MRPL15 – Large ribosomal subunit protein uL15m in Macaca fascicularis

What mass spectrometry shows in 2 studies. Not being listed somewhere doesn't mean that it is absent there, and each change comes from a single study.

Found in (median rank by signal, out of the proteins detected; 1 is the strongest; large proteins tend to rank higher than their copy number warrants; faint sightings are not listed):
- cerebral cortex — rank 3100 of 5300 (1 study)
- spinal cord — rank 3300 of 5200 (1 study)

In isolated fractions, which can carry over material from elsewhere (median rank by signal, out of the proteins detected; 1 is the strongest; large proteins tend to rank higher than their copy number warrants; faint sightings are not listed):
- cerebral cortex, synaptosomes — rank 2000 of 7900 (1 study)